**TG 19:1_18:1_22:5**

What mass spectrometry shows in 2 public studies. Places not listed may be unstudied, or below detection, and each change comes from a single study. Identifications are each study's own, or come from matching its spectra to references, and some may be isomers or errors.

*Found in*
A375 cells (Homo sapiens)	1 study
liver (Mus musculus)	1 study

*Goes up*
hepatocyte-specific Fitm2 knockout vs floxed control, in liver of chow-fed mice: 1.7x (n=5)